## rplS – Large ribosomal subunit protein bL19 in Escherichia coli

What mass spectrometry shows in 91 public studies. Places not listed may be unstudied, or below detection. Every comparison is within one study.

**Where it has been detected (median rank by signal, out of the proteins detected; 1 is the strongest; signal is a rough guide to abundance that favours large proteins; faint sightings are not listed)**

* cultured cells (Escherichia coli with Escherichia virus T7); #33 of 2700 (1 study)
* cultured cells (Escherichia coli with Escherichia phage hildybeyeler); #50 of 2400 (1 study)
* cultured cells (Escherichia coli with Eggerthella lenta); #64 of 1300 (1 study)
* cultured cells; #92 of 1600 (72 studies, middle half 56 to 140)
* cultured cells (Escherichia coli with Piromyces finnis); #100 of 1600 (1 study)
* biofilm; #120 of 2100 (2 studies, 120 to 130)
* adhered cells; #94 of 1000 (1 study)
* SNU-C5 cells (Homo sapiens with Escherichia coli); #4000 of 9100 (1 study)

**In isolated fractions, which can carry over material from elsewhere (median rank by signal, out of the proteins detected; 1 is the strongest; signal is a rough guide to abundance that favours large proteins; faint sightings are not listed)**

* cultured cells, 50S ribosomal particles; #23 of 860 (1 study)
* cultured cells, 50S ribosomal subunits; #19 of 560 (1 study)
* cultured cells, soluble fraction; #51 of 2100 (1 study)
* cultured cells, protein aggregates; #56 of 2400 (1 study)
* cultured cells, ribosomes; #34 of 460 (2 studies, 26 to 43)
* cultured cells, soluble high molecular weight fraction; #70 of 1800 (1 study)
* cultured cells, Tris-soluble fraction; #48 of 830 (1 study)
* cultured cells, 40S particles; #65 of 1000 (1 study)
* cultured cells, 30S ribosomal particles; #68 of 1000 (1 study)
* cultured cells, insoluble fraction; #90 of 1500 (4 studies, 49 to 120)
* cultured cells, inclusion bodies; #110 of 1100 (1 study)
* cultured cells, extracellular vesicles; #91 of 660 (2 studies, 64 to 120)
* cultured cells, membrane vesicles, gradient fraction 10; #130 of 1100 (1 study)
* cultured cells, membrane vesicles, gradient fraction 11; #180 of 1900 (1 study)
* cultured cells, membranes; #160 of 1600 (2 studies, 76 to 250)
* colony biofilm, outer membrane and extracellular matrix; #100 of 610 (1 study)
* cultured cells, membrane vesicles; #170 of 1500 (1 study)
* cultured cells, membrane vesicles, gradient fraction 2; #120 of 760 (1 study)
* cultured cells, OOPS interphase; #150 of 1100 (1 study)
* cultured cells, Tris/Triton X-100-soluble fraction; #140 of 820 (1 study)
* cultured cells, membrane vesicles, gradient fraction 8; #230 of 2000 (1 study)
* cultured cells, membrane vesicles, gradient fraction 6; #250 of 2000 (1 study)
* cultured cells, membrane vesicles, gradient fraction 7; #250 of 2000 (1 study)
* cultured cells, Tris/SDS-soluble fraction; #160 of 650 (1 study)
* cultured cells, membrane vesicles, gradient fraction 5; #280 of 2000 (1 study)
* cultured cells, membrane vesicles, gradient fraction 3; #290 of 1600 (1 study)
* cultured cells, membrane vesicles, gradient fraction 4; #340 of 2000 (1 study)
* culture medium (Escherichia phage lambda with Escherichia coli); #340 of 1500 (1 study)

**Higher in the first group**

* periplasmic hGH production (OmpA signal peptide) vs empty vector — Escherichia coli W3110 Δrha cells carrying a rhamnose-inducible expression vector, grown in LB — 1.9-fold (n=3)
* 90 min outgrowth vs stationary phase (0 min) — Escherichia coli K-12 cells growing in LB — 2.4-fold (n=2)
* corramycin (0.125x MIC) vs DMSO — Escherichia coli ATCC 25922 cells grown in LB to early stationary phase — 1.5-fold (n=4)
* glucose plus casamino acids vs glucose only, strain LY177 — Escherichia coli cells grown in M9 minimal medium — 1.6-fold (n=3)
* lyophilized vs flash-frozen cell pellets before bead-beating — cultured Escherichia coli K-12 MG1655 cells grown in LB broth — 2.3-fold (n=5)
* EPEC-0 infection (2 h) vs uninfected — human SNU-C5 colorectal cancer cells — 12-fold (n=2)
* EPEC-1 infection (2 h) vs uninfected — human SNU-C5 colorectal cancer cells — 59-fold (n=2)
* EPEC-2 infection (2 h) vs uninfected — human SNU-C5 colorectal cancer cells — 47-fold (n=2)
* EPEC-1 TirAA infection (2 h) vs uninfected — human SNU-C5 colorectal cancer cells — 72-fold (n=2)

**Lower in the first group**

* 40S particles vs 50S particles, both in rneΔMTS strain — 40S particles from sucrose gradients of Escherichia coli K-12 cells vs 50S ribosomal particles from sucrose gradients of Escherichia coli K-12 cells — 10-fold (n=4)
* early stationary phase vs exponential phase — Escherichia coli K-12 DH5α cells grown in M9LB medium — 1.3-fold (n=3)
* K4M* strain vs K4e parental strain — engineered formatotrophic Escherichia coli K4 strains — 1.8-fold (n=3)
* evolved K4Me2 vs K4e parental strain — engineered formatotrophic Escherichia coli K4 strains — 2-fold (n=3)
* strain LY177 vs strain BW25113, both in glucose — Escherichia coli cells grown in M9 minimal medium — 2.3-fold (n=3)

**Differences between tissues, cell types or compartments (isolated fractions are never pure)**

* Tris/SDS-soluble fraction vs Tris-soluble fraction — Escherichia coli K-12 MG1655 cells grown in LB to early stationary phase — 2.9-fold lower (n=3)
* outer membrane vesicles vs parent whole bacteria — Escherichia coli cultured cells — 7.6-fold higher (n=3)